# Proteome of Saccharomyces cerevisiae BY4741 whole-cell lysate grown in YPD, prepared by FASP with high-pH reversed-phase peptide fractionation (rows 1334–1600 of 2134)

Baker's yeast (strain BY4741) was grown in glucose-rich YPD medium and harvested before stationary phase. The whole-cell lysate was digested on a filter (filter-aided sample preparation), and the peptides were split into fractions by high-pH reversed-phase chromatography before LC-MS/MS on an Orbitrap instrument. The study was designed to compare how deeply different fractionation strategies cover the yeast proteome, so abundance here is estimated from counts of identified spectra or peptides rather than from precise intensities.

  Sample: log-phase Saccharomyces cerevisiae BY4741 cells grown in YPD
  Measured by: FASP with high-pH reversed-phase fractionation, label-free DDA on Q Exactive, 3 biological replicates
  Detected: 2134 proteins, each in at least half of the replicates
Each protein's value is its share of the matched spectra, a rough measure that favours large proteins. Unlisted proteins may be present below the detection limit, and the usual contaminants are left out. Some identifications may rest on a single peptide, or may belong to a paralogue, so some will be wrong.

  BUD3, Bud site selection protein 3; 64 ppm
  MIC10, MICOS complex subunit MIC10; 64 ppm
  URC2, Uracil catabolism protein 2; 64 ppm
  RLI1, Translation initiation factor RLI1; 64 ppm
  TMA64, Translation machinery-associated protein 64; 64 ppm
  APN1, Apurinic-apyrimidinic endonuclease 1; 64 ppm
  HRB1, Serine/arginine (SR)-type shuttling mRNA binding protein HRB1; 63 ppm
  OPI10, Protein OPI10; 63 ppm
  SSL1, General transcription and DNA repair factor IIH subunit SSL1; 63 ppm
  BDF1, Bromodomain-containing factor 1; 63 ppm
  VHS3, Phosphopantothenoylcysteine decarboxylase subunit VHS3; 63 ppm
  MNN10, Probable alpha-1,6-mannosyltransferase MNN10; 63 ppm
  DDR48, Stress protein DDR48; 63 ppm
  YPS1, Aspartic proteinase 3; 62 ppm
  GIM5, Prefoldin subunit 5; 62 ppm
  SMT3, Ubiquitin-like protein SMT3; 62 ppm
  CAF16, CCR4-associated factor 16; 62 ppm
  ZIM17, Mitochondrial protein import protein ZIM17; 62 ppm
  YHR112C, Uncharacterized trans-sulfuration enzyme YHR112C; 62 ppm
  MRPS8, Small ribosomal subunit protein uS8m; 62 ppm
  YGR017W, Uncharacterized protein YGR017W; 62 ppm
  CAB3, Coenzyme A biosynthesis protein 3; 62 ppm
  NAB2, Nuclear polyadenylated RNA-binding protein NAB2; 62 ppm
  MSS51, Protein MSS51, mitochondrial; 62 ppm
  ECM4, Glutathione S-transferase omega-like 2; 62 ppm
  AIM7, Protein AIM7; 62 ppm
  YKL091C, CRAL-TRIO domain-containing protein YKL091C; 62 ppm
  CDC123, Translation initiation factor eIF2 assembly protein; 61 ppm
  SPP41, Protein SPP41; 61 ppm
  CMS1, Protein CMS1; 61 ppm
  ERG8, Phosphomevalonate kinase; 61 ppm
  YAK1, Dual specificity protein kinase YAK1; 61 ppm
  SCO2, Protein SCO2, mitochondrial; 61 ppm
  MRPL4, Large ribosomal subunit protein uL29m; 61 ppm
  PDH1, Probable 2-methylcitrate dehydratase; 61 ppm
  RPN2, 26S proteasome regulatory subunit RPN2; 60 ppm
  MAD1, Spindle assembly checkpoint component MAD1; 60 ppm
  GSH1, Glutamate--cysteine ligase; 60 ppm
  PCT1, Choline-phosphate cytidylyltransferase; 60 ppm
  MOT2, General negative regulator of transcription subunit 4; 60 ppm
  REH1, Cytoplasmic 60S subunit biogenesis factor REH1; 60 ppm
  MGR3, Mitochondrial inner membrane i-AAA protease supercomplex subunit MGR3; 60 ppm
  STB3, Protein STB3; 60 ppm
  SCO1, Protein SCO1, mitochondrial; 60 ppm
  SUM1, Suppressor of mar1-1 protein; 60 ppm
  NPL4, Nuclear protein localization protein 4; 60 ppm
  GCD1, Translation initiation factor eIF2B subunit gamma; 60 ppm
  SPT8, SAGA complex subunit SPT8; 60 ppm
  RTT106, Histone chaperone RTT106; 60 ppm
  YER152C, Uncharacterized protein YER152C; 60 ppm
  LTV1, Protein LTV1; 60 ppm
  MRI1, Methylthioribose-1-phosphate isomerase; 60 ppm
  SAP190, SIT4-associating protein SAP190; 60 ppm
  VIP1, Inositol hexakisphosphate and diphosphoinositol-pentakisphosphate kinase; 60 ppm
  DIG1, Down-regulator of invasive growth 1; 59 ppm
  COX6, Cytochrome c oxidase subunit 6, mitochondrial; 59 ppm
  MGM1, Dynamin-like GTPase MGM1, mitochondrial; 59 ppm
  AVL9, Late secretory pathway protein AVL9; 59 ppm
  BUD32, EKC/KEOPS complex subunit BUD32; 59 ppm
  CSL4, Exosome complex component CSL4; 58 ppm
  SEC72, Translocation protein SEC72; 58 ppm
  MSC6, Meiotic sister-chromatid recombination protein 6, mitochondrial; 58 ppm
  NDE1, External NADH-ubiquinone oxidoreductase 1, mitochondrial; 58 ppm
  MAK21, Ribosome biogenesis protein MAK21; 58 ppm
  NPY1, NAD-capped RNA hydrolase NPY1; 58 ppm
  NYV1, Vacuolar v-SNARE NYV1; 58 ppm
  EMC2, ER membrane protein complex subunit 2; 58 ppm
  OTU2, OTU domain-containing protein 2; 58 ppm
  RPC82, DNA-directed RNA polymerase III subunit RPC3; 58 ppm
  YFH7, ATP-dependent kinase YFH7; 58 ppm
  MCT1, Malonyl CoA-acyl carrier protein transacylase, mitochondrial; 58 ppm
  MTF2, Mitochondrial translation factor 2; 58 ppm
  INM2, Inositol monophosphatase 2; 58 ppm
  YHR097C, Uncharacterized protein YHR097C; 58 ppm
  FDC1, Ferulic acid decarboxylase 1; 58 ppm
  BUD27, Bud site selection protein 27; 58 ppm
  MRPS28, Small ribosomal subunit protein uS15m; 58 ppm
  SRY1, L-threo-3-hydroxyaspartate ammonia-lyase; 58 ppm
  MDS3, Negative regulator of sporulation MDS3; 58 ppm
  ARG1, Argininosuccinate synthase; 57 ppm
  YMR130W, Uncharacterized protein YMR130W; 57 ppm
  SAP1, Protein SAP1; 57 ppm
  POL5, rDNA transcriptional regulator POL5; 57 ppm
  ETT1, Enhancer of translation termination 1; 57 ppm
  TRM5, tRNA (guanine(37)-N(1))-methyltransferase; 56 ppm
  RPC37, DNA-directed RNA polymerase III subunit RPC5; 56 ppm
  MNP1, Large ribosomal subunit protein bL12m; 56 ppm
  IES2, Ino eighty subunit 2; 56 ppm
  CKA1, Casein kinase II subunit alpha; 56 ppm
  ATG3, Autophagy-related protein 3; 56 ppm
  ISD11, Protein ISD11; 56 ppm
  SPC3, Signal peptidase complex subunit 3; 56 ppm
  BNI5, Bud neck protein 5; 56 ppm
  RMD9, RNA-binding protein RMD9, mitochondrial; 56 ppm
  YER079W, Uncharacterized protein YER079W; 56 ppm
  AKR1, Palmitoyltransferase AKR1; 56 ppm
  MRPL7, Large ribosomal subunit protein uL5m; 56 ppm
  DDP1, Diphosphoinositol polyphosphate phosphohydrolase DDP1; 56 ppm
  PUF6, Pumilio homology domain family member 6; 56 ppm
  MPD1, Protein disulfide-isomerase MPD1; 56 ppm
  HEM14, Protoporphyrinogen oxidase; 56 ppm
  MRPL11, Large ribosomal subunit protein uL10m; 56 ppm
  VPS60, Vacuolar protein-sorting-associated protein 60; 56 ppm
  ANP1, Mannan polymerase II complex ANP1 subunit; 56 ppm
  PAL1, Protein PAL1; 56 ppm
  ATP20, ATP synthase subunit g, mitochondrial; 55 ppm
  MET3, Sulfate adenylyltransferase; 55 ppm
  HAS1, ATP-dependent RNA helicase HAS1; 55 ppm
  VPS9, Vacuolar protein sorting-associated protein 9; 55 ppm
  RCN1, Calcipressin-like protein; 55 ppm
  GIN4, Serine/threonine-protein kinase GIN4; 55 ppm
  ERV41, ER-derived vesicles protein ERV41; 55 ppm
  UBC6, Ubiquitin-conjugating enzyme E2 6; 54 ppm
  BNA4, Kynurenine 3-monooxygenase; 54 ppm
  TRM1, tRNA (guanine(26)-N(2))-dimethyltransferase, mitochondrial; 54 ppm
  MRPL28, Large ribosomal subunit protein mL40; 54 ppm
  LRO1, Phospholipid:diacylglycerol acyltransferase; 54 ppm
  EDC1, Enhancer of mRNA-decapping protein 1; 54 ppm
  YGR054W, Eukaryotic translation initiation factor 2A; 54 ppm
  YPT6, GTP-binding protein YPT6; 54 ppm
  TBF1, Protein TBF1; 54 ppm
  RAF1, Trans-acting factor D; 54 ppm
  EHD3, Small ribosomal subunit protein mS47; 54 ppm
  CEG1, mRNA-capping enzyme subunit alpha; 54 ppm
  KSS1, Mitogen-activated protein kinase KSS1; 54 ppm
  TRP4, Anthranilate phosphoribosyltransferase; 54 ppm
  PBA1, Proteasome chaperone 1; 54 ppm
  GNA1, Glucosamine 6-phosphate N-acetyltransferase; 54 ppm
  RRP8, 25S rRNA (adenine(645)-N(1))-methyltransferase; 54 ppm
  MRPL3, Large ribosomal subunit protein mL44; 54 ppm
  GTB1, Glucosidase 2 subunit beta; 54 ppm
  RPD3, Histone deacetylase RPD3; 53 ppm
  RFC1, Replication factor C subunit 1; 53 ppm
  NHP6A, Non-histone chromosomal protein 6A; 53 ppm
  YBL055C, Deoxyribonuclease Tat-D; 53 ppm
  MGE1, GrpE protein homolog, mitochondrial; 53 ppm
  VPH1, V-type proton ATPase subunit a, vacuolar isoform; 52 ppm
  TMA46, Translation machinery-associated protein 46; 52 ppm
  PXL1, Paxillin-like protein 1; 52 ppm
  SPT20, SAGA complex subunit SPT20; 52 ppm
  NGG1, SAGA complex subunit NGG1; 52 ppm
  GET1, Golgi to ER traffic protein 1; 52 ppm
  PUF4, Pumilio homology domain family member 4; 52 ppm
  AIM32, Altered inheritance of mitochondria protein 32; 52 ppm
  SIC1, Protein SIC1; 52 ppm
  RPB11, DNA-directed RNA polymerase II subunit RPB11; 52 ppm
  NPC2, Phosphatidylglycerol/phosphatidylinositol transfer protein; 52 ppm
  NOP10, H/ACA ribonucleoprotein complex subunit NOP10; 52 ppm
  NUC1, Mitochondrial nuclease; 52 ppm
  UBP14, Ubiquitin carboxyl-terminal hydrolase 14; 51 ppm
  POS5, NADH kinase POS5, mitochondrial; 51 ppm
  RPL33A, Large ribosomal subunit protein eL33A; 50 ppm
  TIM17, Mitochondrial import inner membrane translocase subunit TIM17; 50 ppm
  ASM4, Nucleoporin ASM4; 50 ppm
  ISW2, ISWI chromatin-remodeling complex ATPase ISW2; 50 ppm
  CGI121, EKC/KEOPS complex subunit CGI121; 50 ppm
  PRI1, DNA primase small subunit; 50 ppm
  TUB4, Tubulin gamma chain; 50 ppm
  CHA1, Catabolic L-serine/threonine dehydratase; 50 ppm
  MRP4, Small ribosomal subunit protein uS2m; 50 ppm
  GPN3, GPN-loop GTPase 3; 50 ppm
  TSR1, Ribosome biogenesis protein TSR1; 50 ppm
  DPH2, 2-(3-amino-3-carboxypropyl)histidine synthase subunit 2; 50 ppm
  GRE1, Protein GRE1; 50 ppm
  MOB2, CBK1 kinase activator protein MOB2; 50 ppm
  ARL1, ADP-ribosylation factor-like protein 1; 50 ppm
  SGN1, RNA-binding protein SGN1; 50 ppm
  DYN1, Dynein heavy chain, cytoplasmic; 50 ppm
  PHO85, Cyclin-dependent protein kinase PHO85; 50 ppm
  MDM20, N-terminal acetyltransferase B complex subunit MDM20; 50 ppm
  GMC1, Putative multicopper oxidase GMC1; 49 ppm
  STP22, Suppressor protein STP22 of temperature-sensitive alpha-factor receptor and arginine permease; 49 ppm
  YPL247C, WD repeat-containing protein YPL247C; 49 ppm
  COQ6, Ubiquinone biosynthesis monooxygenase COQ6, mitochondrial; 49 ppm
  UTP10, U3 small nucleolar RNA-associated protein 10; 49 ppm
  SNX3, Sorting nexin-3; 48 ppm
  NSR1, Nuclear localization sequence-binding protein; 48 ppm
  NIP7, 60S ribosome subunit biogenesis protein NIP7; 48 ppm
  EXP1, ER export of PMA1 protein 1; 48 ppm
  OSH6, Oxysterol-binding protein homolog 6; 48 ppm
  YJL133C-A, Uncharacterized protein YJL133C-A; 48 ppm
  INM1, Inositol monophosphatase 1; 48 ppm
  SDH7, Succinate dehydrogenase assembly factor 3, mitochondrial; 48 ppm
  BRE5, UBP3-associated protein BRE5; 48 ppm
  BCH1, Protein BCH1; 48 ppm
  BET3, Trafficking protein particle complex subunit BET3; 48 ppm
  CTR9, RNA polymerase-associated protein CTR9; 48 ppm
  AIM36, Altered inheritance of mitochondria protein 36, mitochondrial; 48 ppm
  TFG2, Transcription initiation factor IIF subunit beta; 48 ppm
  PTI1, Protein PTI1; 48 ppm
  BOS1, Protein transport protein BOS1; 48 ppm
  PPM1, Leucine carboxyl methyltransferase 1; 48 ppm
  SDA1, Protein SDA1; 48 ppm
  RNY1, Ribonuclease T2-like; 48 ppm
  YDR248C, Probable gluconokinase; 48 ppm
  NVJ1, Nucleus-vacuole junction protein 1; 48 ppm
  PUS7, Multisubstrate pseudouridine synthase 7; 48 ppm
  TCD1, tRNA threonylcarbamoyladenosine dehydratase 1; 48 ppm
  AIM46, Altered inheritance of mitochondria protein 46, mitochondrial; 48 ppm
  SFB3, SED5-binding protein 3; 48 ppm
  YHR122W, MIP18 family protein YHR122W; 48 ppm
  COX4, Cytochrome c oxidase subunit 4, mitochondrial; 48 ppm
  IMP4, U3 small nucleolar ribonucleoprotein protein IMP4; 48 ppm
  ATG8, Autophagy-related protein 8; 48 ppm
  PNO1, Pre-rRNA-processing protein PNO1; 48 ppm
  HPA3, D-amino-acid N-acetyltransferase HPA3; 48 ppm
  GPA2, Guanine nucleotide-binding protein alpha-2 subunit; 47 ppm
  SYO1, Synchronized import protein 1; 47 ppm
  ADI1, Acireductone dioxygenase; 47 ppm
  HSF1, Heat shock transcription factor; 47 ppm
  PTC1, Protein phosphatase 2C homolog 1; 47 ppm
  QCR8, Cytochrome b-c1 complex subunit 8, mitochondrial; 47 ppm
  LTP1, Low molecular weight phosphotyrosine protein phosphatase; 46 ppm
  NOP7, Pescadillo homolog; 46 ppm
  ERV1, Mitochondrial FAD-linked sulfhydryl oxidase ERV1; 46 ppm
  PEX19, Peroxisomal membrane protein import receptor PEX19; 46 ppm
  MHR1, Large ribosomal subunit protein mL67; 46 ppm
  URH1, Uridine nucleosidase; 46 ppm
  TIP41, Type 2A phosphatase activator TIP41; 46 ppm
  TRX3, Thioredoxin-3, mitochondrial; 46 ppm
  UTR4, Enolase-phosphatase E1; 46 ppm
  SYH1, SMY2 homolog 2; 46 ppm
  ACL4, Assembly chaperone of RPL4; 46 ppm
  UTR1, NAD(+) kinase; 46 ppm
  SIW14, Inositol diphosphatase SIW14; 46 ppm
  LSB1, LAS seventeen-binding protein 1; 46 ppm
  DOT5, Peroxiredoxin DOT5; 46 ppm
  IST1, Vacuolar protein sorting-associated protein IST1; 46 ppm
  YGR201C, Putative elongation factor 1 gamma homolog; 46 ppm
  LDH1, Lipid droplet hydrolase 1; 46 ppm
  MZM1, Mitochondrial zinc maintenance protein 1, mitochondrial; 46 ppm
  CPD1, 2',3'-cyclic-nucleotide 3'-phosphodiesterase; 46 ppm
  CDC73, Cell division control protein 73; 46 ppm
  VTI1, t-SNARE VTI1; 45 ppm
  RSM7, Small ribosomal subunit protein uS7m; 45 ppm
  PUF3, mRNA-binding protein PUF3; 45 ppm
  CMD1, Calmodulin; 45 ppm
  PTA1, Pre-tRNA-processing protein PTA1; 45 ppm
  MRP13, Small ribosomal subunit protein mS27; 45 ppm
  PAH1, Phosphatidic acid phosphohydrolase 1; 45 ppm
  GTS1, Protein GTS1; 45 ppm
  UTP14, U3 small nucleolar RNA-associated protein 14; 44 ppm
  GCR2, Glycolytic genes transcriptional activator GCR2; 44 ppm
  VTC3, Vacuolar transporter chaperone 3 complex subunit 3; 44 ppm
  RUD3, GRIP domain-containing protein RUD3; 44 ppm
  RRP15, Ribosomal RNA-processing protein 15; 44 ppm
  CCC1, Protein CCC1; 44 ppm
  SNC1, Synaptobrevin homolog 1; 44 ppm
  YBR137W, UPF0303 protein YBR137W; 44 ppm
  EFM1, Protein-lysine N-methyltransferase EFM1; 44 ppm
  PAP2, Poly(A) RNA polymerase protein 2; 44 ppm
  SQT1, Ribosome assembly protein SQT1; 44 ppm
  UBA4, Adenylyltransferase and sulfurtransferase UBA4; 44 ppm
  RCF1, Respiratory supercomplex factor 1, mitochondrial; 44 ppm
  LCB1, Serine palmitoyltransferase 1; 44 ppm
  PSG1, PMA1 stabilization in the Golgi protein 1; 44 ppm
  LSM12, Protein LSM12; 44 ppm
  YTA6, Probable 26S proteasome subunit YTA6; 44 ppm
  IOC3, ISWI one complex protein 3; 44 ppm
  SYT1, Arf guanine nucleotide exchange factor SYT1; 44 ppm
  FMP25, Protein FMP25, mitochondrial; 44 ppm
  BUD21, U3 small nucleolar RNA-associated protein 16; 44 ppm
  KRR1, KRR1 small subunit processome component; 44 ppm
  SWP1, Dolichyl-diphosphooligosaccharide--protein glycosyltransferase subunit SWP1; 44 ppm
  NAT3, N-terminal acetyltransferase B complex catalytic subunit NAT3; 44 ppm
  MIG1, Regulatory protein MIG1; 44 ppm
  IRC22, Increased recombination centers protein 22; 44 ppm